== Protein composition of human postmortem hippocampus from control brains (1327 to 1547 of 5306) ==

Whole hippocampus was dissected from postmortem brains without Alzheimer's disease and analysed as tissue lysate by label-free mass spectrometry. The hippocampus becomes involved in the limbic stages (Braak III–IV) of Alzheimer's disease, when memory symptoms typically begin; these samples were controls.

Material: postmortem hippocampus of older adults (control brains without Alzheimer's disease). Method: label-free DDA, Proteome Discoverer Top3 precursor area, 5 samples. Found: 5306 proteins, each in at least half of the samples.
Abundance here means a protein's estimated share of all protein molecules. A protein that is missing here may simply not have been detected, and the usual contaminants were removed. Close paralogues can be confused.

1327. UQCRFS1 (Cytochrome b-c1 complex subunit Rieske, mitochondrial) [P47985]; 110 ppm
1328. FMN2 (Formin-2) [Q9NZ56]; 110 ppm
1329. WNK2 (Serine/threonine-protein kinase WNK2) [Q9Y3S1]; 110 ppm
1330. KIAA1217 (Sickle tail protein homolog) [Q5T5P2]; 110 ppm
1331. NLGN2 (Neuroligin-2) [Q8NFZ4]; 110 ppm
1332. CHMP5 (Charged multivesicular body protein 5) [Q9NZZ3]; 110 ppm
1333. SEPTIN6 (Septin-6) [Q14141]; 110 ppm
1334. ELP1 (Elongator complex protein 1) [O95163]; 110 ppm
1335. PPA1 (Inorganic pyrophosphatase) [Q15181]; 110 ppm
1336. LY6H (Lymphocyte antigen 6H) [O94772]; 110 ppm
1337. COL4A1 (Collagen alpha-1(IV) chain) [P02462]; 110 ppm
1338. QARS1 (Glutamine--tRNA ligase) [P47897]; 110 ppm
1339. TBC1D15 (TBC1 domain family member 15) [Q8TC07]; 110 ppm
1340. ARHGEF11 (Rho guanine nucleotide exchange factor 11) [O15085]; 110 ppm
1341. SKP1 (S-phase kinase-associated protein 1) [P63208]; 110 ppm
1342. ERP44 (Endoplasmic reticulum resident protein 44) [Q9BS26]; 110 ppm
1343. KLC1 (Kinesin light chain 1) [Q07866]; 110 ppm
1344. RIC8A (Chaperone Ric-8A) [Q9NPQ8]; 110 ppm
1345. CYLD (Ubiquitin carboxyl-terminal hydrolase CYLD) [Q9NQC7]; 110 ppm
1346. BMERB1 (bMERB domain-containing protein 1) [Q96MC5]; 110 ppm
1347. LTA4H (Leukotriene A-4 hydrolase) [P09960]; 110 ppm
1348. WFS1 (Wolframin) [O76024]; 110 ppm
1349. MMUT (Methylmalonyl-CoA mutase, mitochondrial) [P22033]; 110 ppm
1350. RAB11FIP5 (Rab11 family-interacting protein 5) [Q9BXF6]; 110 ppm
1351. ACO1 (Cytoplasmic aconitate hydratase) [P21399]; 110 ppm
1352. TBCC (Tubulin-specific chaperone C) [Q15814]; 110 ppm
1353. ABHD16A (Phosphatidylserine lipase ABHD16A) [O95870]; 100 ppm
1354. TSG101 (Tumor susceptibility gene 101 protein) [Q99816]; 100 ppm
1355. FXYD1 (Phospholemman) [O00168]; 100 ppm
1356. BDH1 (D-beta-hydroxybutyrate dehydrogenase, mitochondrial) [Q02338]; 100 ppm
1357. HCLS1 (Hematopoietic lineage cell-specific protein) [P14317]; 100 ppm
1358. TNIK (TRAF2 and NCK-interacting protein kinase) [Q9UKE5]; 100 ppm
1359. POR (NADPH--cytochrome P450 reductase) [P16435]; 100 ppm
1360. RPS21 (Small ribosomal subunit protein eS21) [P63220]; 100 ppm
1361. ENOPH1 (Enolase-phosphatase E1) [Q9UHY7]; 100 ppm
1362. GBA2 (Non-lysosomal glucosylceramidase) [Q9HCG7]; 100 ppm
1363. IVD (Isovaleryl-CoA dehydrogenase, mitochondrial) [P26440]; 100 ppm
1364. TSTD1 (Thiosulfate:glutathione sulfurtransferase) [Q8NFU3]; 100 ppm
1365. MRPS6 (Small ribosomal subunit protein bS6m) [P82932]; 100 ppm
1366. LGALS3 (Galectin-3) [P17931]; 100 ppm
1367. CC2D1A (Coiled-coil and C2 domain-containing protein 1A) [Q6P1N0]; 100 ppm
1368. TTC1 (Tetratricopeptide repeat protein 1) [Q99614]; 100 ppm
1369. PCBP2 (Poly(rC)-binding protein 2) [Q15366]; 100 ppm
1370. UBE2Z (Ubiquitin-conjugating enzyme E2 Z) [Q9H832]; 100 ppm
1371. COA3 (Cytochrome c oxidase assembly factor 3 homolog, mitochondrial) [Q9Y2R0]; 100 ppm
1372. STX7 (Syntaxin-7) [O15400]; 100 ppm
1373. NID1 (Nidogen-1) [P14543]; 100 ppm
1374. PSMD8 (26S proteasome non-ATPase regulatory subunit 8) [P48556]; 100 ppm
1375. APOA1 (Apolipoprotein A-I) [P02647]; 100 ppm
1376. ACAD9 (Complex I assembly factor ACAD9, mitochondrial) [Q9H845]; 100 ppm
1377. NCLN (BOS complex subunit NCLN) [Q969V3]; 100 ppm
1378. DGLUCY (D-glutamate cyclase, mitochondrial) [Q7Z3D6]; 100 ppm
1379. STRN (Striatin) [O43815]; 100 ppm
1380. NECAB2 (N-terminal EF-hand calcium-binding protein 2) [Q7Z6G3]; 100 ppm
1381. CPT1A (Carnitine O-palmitoyltransferase 1, liver isoform) [P50416]; 100 ppm
1382. UBE2D3 (Ubiquitin-conjugating enzyme E2 D3) [P61077]; 100 ppm
1383. B4GAT1 (Beta-1,4-glucuronyltransferase 1) [O43505]; 100 ppm
1384. EARS2 (Nondiscriminating glutamyl-tRNA synthetase EARS2, mitochondrial) [Q5JPH6]; 100 ppm
1385. PSMD5 (26S proteasome non-ATPase regulatory subunit 5) [Q16401]; 100 ppm
1386. MFF (Mitochondrial fission factor) [Q9GZY8]; 100 ppm
1387. NTRK3 (NT-3 growth factor receptor) [Q16288]; 100 ppm
1388. COQ9 (Ubiquinone biosynthesis protein COQ9, mitochondrial) [O75208]; 100 ppm
1389. RBP1 (Retinol-binding protein 1) [P09455]; 100 ppm
1390. NUDC (Nuclear migration protein nudC) [Q9Y266]; 100 ppm
1391. DNAJB4 (DnaJ homolog subfamily B member 4) [Q9UDY4]; 100 ppm
1392. SYNGR1 (Synaptogyrin-1) [O43759]; 100 ppm
1393. RAB5B (Ras-related protein Rab-5B) [P61020]; 100 ppm
1394. RAB3GAP2 (Rab3 GTPase-activating protein non-catalytic subunit) [Q9H2M9]; 100 ppm
1395. TIMM50 (Mitochondrial import inner membrane translocase subunit TIM50) [Q3ZCQ8]; 100 ppm
1396. SLC6A17 (Sodium-dependent neutral amino acid transporter SLC6A17) [Q9H1V8]; 100 ppm
1397. UBE2V1 (Ubiquitin-conjugating enzyme E2 variant 1) [Q13404]; 100 ppm
1398. PPIF (Peptidyl-prolyl cis-trans isomerase F, mitochondrial) [P30405]; 99 ppm
1399. RGS14 (Regulator of G-protein signaling 14) [O43566]; 99 ppm
1400. MICAL3 ([F-actin]-monooxygenase MICAL3) [Q7RTP6]; 99 ppm
1401. STOML2 (Stomatin-like protein 2, mitochondrial) [Q9UJZ1]; 99 ppm
1402. MYO6 (Unconventional myosin-VI) [Q9UM54]; 99 ppm
1403. TBC1D17 (TBC1 domain family member 17) [Q9HA65]; 99 ppm
1404. MAP2K4 (Dual specificity mitogen-activated protein kinase kinase 4) [P45985]; 99 ppm
1405. CTSB (Cathepsin B) [P07858]; 99 ppm
1406. PTPRN2 (Receptor-type tyrosine-protein phosphatase N2) [Q92932]; 99 ppm
1407. ENAH (Protein enabled homolog) [Q8N8S7]; 99 ppm
1408. PURB (Transcriptional regulator protein Pur-beta) [Q96QR8]; 99 ppm
1409. UBXN1 (UBX domain-containing protein 1) [Q04323]; 98 ppm
1410. CRK (Adapter molecule crk) [P46108]; 98 ppm
1411. GLRX (Glutaredoxin-1) [P35754]; 98 ppm
1412. HOMER1 (Homer protein homolog 1) [Q86YM7]; 98 ppm
1413. CBS (Cystathionine beta-synthase) [P35520]; 98 ppm
1414. ACOT13 (Acyl-coenzyme A thioesterase 13) [Q9NPJ3]; 98 ppm
1415. TWF1 (Twinfilin-1) [Q12792]; 98 ppm
1416. CSNK2A2 (Casein kinase II subunit alpha') [P19784]; 98 ppm
1417. PTGDS (Prostaglandin-H2 D-isomerase) [P41222]; 98 ppm
1418. ISYNA1 (Inositol-3-phosphate synthase 1) [Q9NPH2]; 98 ppm
1419. AHCYL2 (Adenosylhomocysteinase 3) [Q96HN2]; 98 ppm
1420. CORO7 (Coronin-7) [P57737]; 98 ppm
1421. RPL22 (Large ribosomal subunit protein eL22) [P35268]; 98 ppm
1422. PTPRN (Receptor-type tyrosine-protein phosphatase-like N) [Q16849]; 97 ppm
1423. PARP1 (Poly [ADP-ribose] polymerase 1) [P09874]; 97 ppm
1424. SEC31A (Protein transport protein Sec31A) [O94979]; 97 ppm
1425. PRMT5 (Protein arginine N-methyltransferase 5) [O14744]; 97 ppm
1426. RABGGTA (Geranylgeranyl transferase type-2 subunit alpha) [Q92696]; 97 ppm
1427. ASPA (Aspartoacylase) [P45381]; 97 ppm
1428. MVD (Diphosphomevalonate decarboxylase) [P53602]; 96 ppm
1429. RRM2B (Ribonucleoside-diphosphate reductase subunit M2 B) [Q7LG56]; 96 ppm
1430. FAM171B (Protein FAM171B) [Q6P995]; 96 ppm
1431. COPS3 (COP9 signalosome complex subunit 3) [Q9UNS2]; 96 ppm
1432. FABP3 (Fatty acid-binding protein, heart) [P05413]; 96 ppm
1433. SNX6 (Sorting nexin-6) [Q9UNH7]; 96 ppm
1434. GAA (Lysosomal alpha-glucosidase) [P10253]; 96 ppm
1435. MYEF2 (Myelin expression factor 2) [Q9P2K5]; 96 ppm
1436. ABI2 (Abl interactor 2) [Q9NYB9]; 96 ppm
1437. MPST (3-mercaptopyruvate sulfurtransferase) [P25325]; 96 ppm
1438. MAPRE1 (Microtubule-associated protein RP/EB family member 1) [Q15691]; 96 ppm
1439. LAMA2 (Laminin subunit alpha-2) [P24043]; 96 ppm
1440. VPS50 (Syndetin) [Q96JG6]; 96 ppm
1441. RIMBP2 (RIMS-binding protein 2) [O15034]; 96 ppm
1442. RAB11A (Ras-related protein Rab-11A) [P62491]; 96 ppm
1443. CARNS1 (Carnosine synthase 1) [A5YM72]; 96 ppm
1444. GCDH (Glutaryl-CoA dehydrogenase, mitochondrial) [Q92947]; 95 ppm
1445. MTMR2 (Phosphatidylinositol-3,5-bisphosphate 3-phosphatase MTMR2) [Q13614]; 95 ppm
1446. YKT6 (Synaptobrevin homolog YKT6) [O15498]; 95 ppm
1447. PIP4K2A (Phosphatidylinositol 5-phosphate 4-kinase type-2 alpha) [P48426]; 95 ppm
1448. STMN3 (Stathmin-3) [Q9NZ72]; 95 ppm
1449. VPS53 (Vacuolar protein sorting-associated protein 53 homolog) [Q5VIR6]; 95 ppm
1450. SLC8A1 (Sodium/calcium exchanger 1) [P32418]; 95 ppm
1451. SNRNP70 (U1 small nuclear ribonucleoprotein 70 kDa) [P08621]; 95 ppm
1452. TMEM205 (Transmembrane protein 205) [Q6UW68]; 95 ppm
1453. LAMP1 (Lysosome-associated membrane glycoprotein 1) [P11279]; 95 ppm
1454. PRODH (Proline dehydrogenase 1, mitochondrial) [O43272]; 94 ppm
1455. NTM (Neurotrimin) [Q9P121]; 94 ppm
1456. RMDN3 (Regulator of microtubule dynamics protein 3) [Q96TC7]; 94 ppm
1457. MICOS13 (MICOS complex subunit MIC13) [Q5XKP0]; 94 ppm
1458. NIT2 (Omega-amidase NIT2) [Q9NQR4]; 94 ppm
1459. PRPF3 (U4/U6 small nuclear ribonucleoprotein Prp3) [O43395]; 94 ppm
1460. NME3 (Nucleoside diphosphate kinase 3) [Q13232]; 94 ppm
1461. PCYOX1 (Prenylcysteine oxidase 1) [Q9UHG3]; 94 ppm
1462. IGSF21 (Immunoglobulin superfamily member 21) [Q96ID5]; 94 ppm
1463. ALDH16A1 (Aldehyde dehydrogenase family 16 member A1) [Q8IZ83]; 93 ppm
1464. SBDS (Ribosome maturation protein SBDS) [Q9Y3A5]; 93 ppm
1465. COPB1 (Coatomer subunit beta) [P53618]; 93 ppm
1466. SLIRP (SRA stem-loop-interacting RNA-binding protein, mitochondrial) [Q9GZT3]; 93 ppm
1467. CLPB (Mitochondrial disaggregase) [Q9H078]; 93 ppm
1468. COL4A2 (Collagen alpha-2(IV) chain) [P08572]; 93 ppm
1469. BTN3A3 (Butyrophilin subfamily 3 member A3) [O00478]; 93 ppm
1470. UNC13C (Protein unc-13 homolog C) [Q8NB66]; 93 ppm, seen in 4 of 5
1471. ILF2 (Interleukin enhancer-binding factor 2) [Q12905]; 93 ppm
1472. GABBR1 (Gamma-aminobutyric acid type B receptor subunit 1) [Q9UBS5]; 93 ppm
1473. PNPLA8 (Calcium-independent phospholipase A2-gamma) [Q9NP80]; 93 ppm
1474. MRPS26 (Small ribosomal subunit protein mS26) [Q9BYN8]; 93 ppm
1475. ANXA1 (Annexin A1) [P04083]; 93 ppm
1476. SCRIB (Protein scribble homolog) [Q14160]; 93 ppm
1477. CRKL (Crk-like protein) [P46109]; 93 ppm
1478. FBXO3 (F-box only protein 3) [Q9UK99]; 93 ppm
1479. ATP8A2 (Phospholipid-transporting ATPase IB) [Q9NTI2]; 92 ppm
1480. CLIC4 (Chloride intracellular channel protein 4) [Q9Y696]; 92 ppm
1481. ATP6V1G1 (V-type proton ATPase subunit G 1) [O75348]; 92 ppm
1482. PSMA6 (Proteasome subunit alpha type-6) [P60900]; 92 ppm
1483. EIF2S1 (Eukaryotic translation initiation factor 2 subunit 1) [P05198]; 92 ppm
1484. DPYSL3 (Dihydropyrimidinase-related protein 3) [Q14195]; 91 ppm
1485. FDPS (Farnesyl pyrophosphate synthase) [P14324]; 91 ppm
1486. PEX5L (PEX5-related protein) [Q8IYB4]; 91 ppm
1487. RAB11B (Ras-related protein Rab-11B) [Q15907]; 91 ppm
1488. PEX11B (Peroxisomal membrane protein 11B) [O96011]; 91 ppm
1489. WASHC5 (WASH complex subunit 5) [Q12768]; 90 ppm
1490. RAB18 (Ras-related protein Rab-18) [Q9NP72]; 90 ppm
1491. WDR48 (WD repeat-containing protein 48) [Q8TAF3]; 90 ppm
1492. YARS2 (Tyrosine--tRNA ligase, mitochondrial) [Q9Y2Z4]; 90 ppm
1493. LMO7 (LIM domain only protein 7) [Q8WWI1]; 90 ppm
1494. TAOK1 (Serine/threonine-protein kinase TAO1) [Q7L7X3]; 90 ppm
1495. TNKS1BP1 (182 kDa tankyrase-1-binding protein) [Q9C0C2]; 90 ppm
1496. SUGP2 (SURP and G-patch domain-containing protein 2) [Q8IX01]; 90 ppm
1497. SLC7A5 (Large neutral amino acids transporter small subunit 1) [Q01650]; 89 ppm
1498. SPP1 (Osteopontin) [P10451]; 89 ppm
1499. VGF (Neurosecretory protein VGF) [O15240]; 89 ppm
1500. CUL5 (Cullin-5) [Q93034]; 89 ppm
1501. EIF3D (Eukaryotic translation initiation factor 3 subunit D) [O15371]; 89 ppm
1502. ANP32A (Acidic leucine-rich nuclear phosphoprotein 32 family member A) [P39687]; 89 ppm
1503. RPL29 (Large ribosomal subunit protein eL29) [P47914]; 89 ppm
1504. DGKQ (Diacylglycerol kinase theta) [P52824]; 89 ppm
1505. ELOB (Elongin-B) [Q15370]; 89 ppm
1506. CMBL (Carboxymethylenebutenolidase homolog) [Q96DG6]; 88 ppm
1507. FAM120A (Constitutive coactivator of PPAR-gamma-like protein 1) [Q9NZB2]; 88 ppm
1508. PTDSS2 (Phosphatidylserine synthase 2) [Q9BVG9]; 88 ppm
1509. NECAP1 (Adaptin ear-binding coat-associated protein 1) [Q8NC96]; 88 ppm
1510. TBCA (Tubulin-specific chaperone A) [O75347]; 88 ppm
1511. SRPK2 (SRSF protein kinase 2) [P78362]; 88 ppm
1512. PYCR3 (Pyrroline-5-carboxylate reductase 3) [Q53H96]; 88 ppm
1513. IDH1 (Isocitrate dehydrogenase [NADP] cytoplasmic) [O75874]; 88 ppm
1514. UTRN (Utrophin) [P46939]; 88 ppm
1515. NANS (N-acetylneuraminate-9-phosphate synthase) [Q9NR45]; 88 ppm
1516. IMPA1 (Inositol monophosphatase 1) [P29218]; 88 ppm
1517. GPR158 (Metabotropic glycine receptor) [Q5T848]; 88 ppm
1518. SH3BGRL (Adapter SH3BGRL) [O75368]; 88 ppm
1519. BPGM (Bisphosphoglycerate mutase) [P07738]; 88 ppm
1520. TBC1D9B (TBC1 domain family member 9B) [Q66K14]; 88 ppm
1521. G3BP2 (Ras GTPase-activating protein-binding protein 2) [Q9UN86]; 88 ppm
1522. RAB6B (Ras-related protein Rab-6B) [Q9NRW1]; 88 ppm
1523. GFUS (GDP-L-fucose synthase) [Q13630]; 88 ppm
1524. SLC16A2 (Monocarboxylate transporter 8) [P36021]; 88 ppm
1525. VAT1L (Synaptic vesicle membrane protein VAT-1 homolog-like) [Q9HCJ6]; 87 ppm
1526. OAT (Ornithine aminotransferase, mitochondrial) [P04181]; 87 ppm
1527. LYRM9 (LYR motif-containing protein 9) [A8MSI8]; 87 ppm
1528. SCCPDH (Saccharopine dehydrogenase-like oxidoreductase) [Q8NBX0]; 87 ppm
1529. FYN (Tyrosine-protein kinase Fyn) [P06241]; 87 ppm
1530. COL6A2 (Collagen alpha-2(VI) chain) [P12110]; 87 ppm
1531. NAA35 (N-alpha-acetyltransferase 35, NatC auxiliary subunit) [Q5VZE5]; 87 ppm
1532. LCMT1 (Leucine carboxyl methyltransferase 1) [Q9UIC8]; 87 ppm
1533. MVP (Major vault protein) [Q14764]; 86 ppm
1534. GABRB3 (Gamma-aminobutyric acid receptor subunit beta-3) [P28472]; 86 ppm
1535. HECTD4 (Probable E3 ubiquitin-protein ligase HECTD4) [Q9Y4D8]; 86 ppm
1536. KPNA6 (Importin subunit alpha-7) [O60684]; 86 ppm
1537. SERPINA3 (Alpha-1-antichymotrypsin) [P01011]; 86 ppm
1538. MIEF1 (Mitochondrial dynamics protein MIEF1) [Q9NQG6]; 86 ppm
1539. IST1 (IST1 homolog) [P53990]; 86 ppm
1540. SHANK2 (SH3 and multiple ankyrin repeat domains protein 2) [Q9UPX8]; 86 ppm
1541. SCAMP3 (Secretory carrier-associated membrane protein 3) [O14828]; 86 ppm
1542. TWF2 (Twinfilin-2) [Q6IBS0]; 85 ppm
1543. MYCBP2 (E3 ubiquitin-protein ligase MYCBP2) [O75592]; 85 ppm
1544. PEF1 (Peflin) [Q9UBV8]; 85 ppm
1545. JPT1 (Jupiter microtubule associated homolog 1) [Q9UK76]; 85 ppm
1546. ASRGL1 (Isoaspartyl peptidase/L-asparaginase) [Q7L266]; 85 ppm
1547. PDIA4 (Protein disulfide-isomerase A4) [P13667]; 85 ppm